Title: PIEZO2, Piezo-type mechanosensitive ion channel component 2 in Homo sapiens [Q9H5I5]

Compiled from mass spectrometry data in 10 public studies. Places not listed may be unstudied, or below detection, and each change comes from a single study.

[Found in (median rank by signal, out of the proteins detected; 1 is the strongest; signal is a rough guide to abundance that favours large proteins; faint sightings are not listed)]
- valve interstitial cells: #2700 of 7600 (1 study)
- heart left ventricle: #1700 of 2500 (1 study)
- Hs 578T cells: #3400 of 5800 (1 study)
- skeletal muscle: #3200 of 5100 (1 study)
- dermal microvascular endothelial cells: #3900 of 6500 (1 study)
- OV231 cells: #4400 of 7200 (1 study)
- Merkel cell carcinoma xenograft tumor (Homo sapiens with Mus musculus): #5500 of 11000 (1 study)
- kidney tubular epithelial cells: #5800 of 9200 (1 study)

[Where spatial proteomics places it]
- plasma membrane: iNeurons

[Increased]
- adrenal gland tissue from children; adrenocortical tumour vs normal adrenal tissue: 1.5-fold (n=32)